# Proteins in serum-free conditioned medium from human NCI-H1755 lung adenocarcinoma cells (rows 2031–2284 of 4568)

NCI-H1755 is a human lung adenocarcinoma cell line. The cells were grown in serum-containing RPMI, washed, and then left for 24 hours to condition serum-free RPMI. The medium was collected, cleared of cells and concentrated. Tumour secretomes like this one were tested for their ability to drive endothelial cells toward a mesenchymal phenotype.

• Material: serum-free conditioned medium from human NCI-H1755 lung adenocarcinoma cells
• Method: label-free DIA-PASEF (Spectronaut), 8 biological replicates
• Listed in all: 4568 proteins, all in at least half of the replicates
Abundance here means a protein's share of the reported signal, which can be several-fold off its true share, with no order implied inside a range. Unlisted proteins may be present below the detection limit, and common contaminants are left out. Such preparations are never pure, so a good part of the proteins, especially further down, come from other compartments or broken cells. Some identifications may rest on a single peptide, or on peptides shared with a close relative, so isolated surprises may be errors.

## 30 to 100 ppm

• ABI2
• ADA
• ADAR
• AHNAK2
• AIDA
• ALDH1B1
• ALDOB
• ANLN
• AP1S1
• AP2S1
• ARIH1
• ARL1
• ARL2BP
• ARMT1
• ASAP1
• ASH2L
• ASL
• ASPH
• ATP2B4
• ATP6V1C1
• BABAM1
• BET1
• BHMT
• CACHD1
• CADM1
• CBL
• CD55
• CDC34
• CDC73
• CFDP1
• CHCHD3
• CHD4
• CIAO2B
• CKMT1A
• CLASP1
• CLSTN3
• CLUH
• CMC1
• CNOT1
• CNP
• CNPY3
• COL11A1
• COMMD6
• COPG2
• CSK
• CSNK2A1/CSNK2A3
• CSNK2A2
• CSRP2
• CTH
• CXCL8
• DARS2
• DCTN4
• DCTN6
• DDR1
• DEK
• DHFR
• DNAAF10
• DNAJC13
• DNAJC3
• DTNB
• DYNC1LI1
• ECHDC1
• EDC4
• EIF2AK2
• EIF2B2
• EIF3M
• EMG1
• ERC1
• EXOSC6
• EXOSC7
• EXTL2
• FAF1
• FAHD1
• FAM20B
• FAM98A
• FDX1
• FIS1
• FKBP9P1
• FUCA2
• GALC
• GLUL
• GNAI1
• GNL1
• GNPTG
• GPX4
• GSN
• GSTT2/GSTT2B
• GTF2A2
• GTF2F2
• GUSB
• H1-10
• HADHA
• HADHB
• HGH1
• HIF1AN
• HIP1
• HMGA2
• HMOX2
• HNMT
• HNRNPA0
• HNRNPH2
• HS6ST1
• HSDL2
• IDH3A
• IDS
• IGSF8
• IL6
• ILKAP
• IMMT
• INA
• JAM3
• KCT2
• KDM1A
• KIF23
• KLC1
• LAMA3
• LGALSL
• LIMD2
• LRRFIP2
• LUC7L
• LZIC
• MAN2A1
• MAN2B2
• MCCC2
• MCEE
• MCMBP
• ME3
• METAP2
• METRN
• METRNL
• MGAT1
• MICA
• MIPEP
• MPRIP
• MRE11
• MRPL50
• MYO1B
• NAGK
• NBL1
• NCKAP1
• NCOA5
• NELFE
• NFU1
• NOP10
• NOP56
• NOP58
• NPY
• NUDCD3
• NUP107
• PAAF1
• PAG1
• PAK1
• PAK1IP1
• PARP4
• PBK
• PCID2
• PDCL3
• PDGFRB
• PDPR
• PEA15
• PGGT1B
• PGRMC2
• PITRM1
• PLEKHF1
• PLRG1
• PMPCA
• POLD2
• POLR2D
• POLR2E
• POR
• PPP2R5D
• PRKAA1
• PRKAR1A
• PRPF8
• PRRC1
• PRRC2A
• PSMB10
• PSMG1
• PTPRM
• PTRHD1
• PTX3
• PURA
• PWP1
• PYM1
• RAB10
• RAB13
• RAB35
• RABGGTA
• RACGAP1
• RAD21
• RALA
• RBM17
• RBM25
• RBM27
• RBM4B
• RCN2
• RIC8A
• ROBO1
• RPA1
• RPIA
• SAR1A
• SART1
• SCRN2
• SEC16A
• SEC24D
• SERPINB6
• SGCE
• SHC1
• SIRT5
• SKIC8
• SLC12A2
• SLC25A5
• SMC4
• SNAPIN
• SNRPGP15/SNRPG
• SNX1
• SON
• SP9
• SRP54
• SRP72
• SSRP1
• STAU1
• STK24
• SUPV3L1
• SZRD1
• TBCC
• TCN2
• THG1L
• TLN2
• TM9SF3
• TMEM132A
• TOLLIP
• TOP1
• TOP2A
• TOR1AIP2
• TOR1B
• TRMT112
• TRNT1
• TSPYL5
• UBE2B
• UBL5
• UPP1
• USP10
• USP39
• UTP14A
• VPS26B
• VTI1A
• WBP4
• WDR4
• WDR48
• WDR89
• YTHDF2
• ZCCHC8
• ZPR1